== SAOUHSC_03022 UPF0312 protein SAOUHSC_03022 in Staphylococcus aureus ==

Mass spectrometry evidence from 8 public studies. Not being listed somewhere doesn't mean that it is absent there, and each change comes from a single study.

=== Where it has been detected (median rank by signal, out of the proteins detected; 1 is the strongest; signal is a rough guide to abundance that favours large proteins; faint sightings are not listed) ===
• cultured cells — #600 of 1500 (7 studies, 400 to 820)

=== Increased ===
• 3.13 µM I16 vs DMSO, exponential phase [Staphylococcus aureus NCTC 8325 cultures in exponential growth phase]: 1.6-fold (n=3)

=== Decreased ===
• ciprofloxacin-resistant vs ciprofloxacin-sensitive strain, both in TSB medium [ciprofloxacin-resistant Staphylococcus aureus (strain NCTC 8325 background) vs ciprofloxacin-sensitive Staphylococcus aureus (strain NCTC 8325 background)]: 2.1-fold (n=3)
• monensin-resistant mutant 2 vs susceptible parent strain [Staphylococcus aureus USA300 JE2 strains grown in Mueller-Hinton broth]: 1.9-fold (n=2)
• monensin-resistant mutant 3 vs susceptible parent strain [Staphylococcus aureus USA300 JE2 strains grown in Mueller-Hinton broth]: 1.6-fold (n=2)
• monensin-resistant mutant 4 vs susceptible parent strain [Staphylococcus aureus USA300 JE2 strains grown in Mueller-Hinton broth]: 2.9-fold (n=2)